Free amino acids in the kidney outer medulla of Dahl salt-sensitive rats

This page covers free amino acids and related amines measured by targeted LC-MS/MS in extracts of the outer medulla of the kidney from Dahl salt-sensitive rats, a standard model of salt-sensitive hypertension. The animals are non-transgenic littermates of a line that overexpresses the TCA cycle enzyme fumarase. The rats were 13 weeks old and belonged to a study comparing a 0.4% NaCl diet with a week on 4% NaCl; the diet of these particular animals is not specified.

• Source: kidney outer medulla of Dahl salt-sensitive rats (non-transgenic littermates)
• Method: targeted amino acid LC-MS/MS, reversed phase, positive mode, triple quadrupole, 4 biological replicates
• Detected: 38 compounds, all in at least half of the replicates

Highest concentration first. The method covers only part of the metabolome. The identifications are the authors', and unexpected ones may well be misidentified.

Taurine; Glutamic acid; Glycine; Phosphoethanolamine; Aspartic acid; Alanine; Serine; Glutamine; Proline; Threonine; Lysine.
Cystine; Leucine; Valine; Arginine; Asparagine; Tyrosine; Phenylalanine; Methionine; Isoleucine; Histidine; Ethanolamine.
Citrulline; Hydroxyproline; Tryptophan; 3-Methylhistidine; beta-Alanine; 1-Methylhistidine; 2-Aminobutyric acid; 4-Aminobutyric acid; Ornithine; Cystathionine; 2-Aminoadipic acid.
Hydroxylysine; Sarcosine; Homocystine; 3-Aminoisobutyric acid; allo-Isoleucine.

Taurine leads the list, in keeping with its role as an organic osmolyte in the hypertonic renal medulla, with glutamate and glycine close behind. Phosphoethanolamine ranks higher here than in most tissues.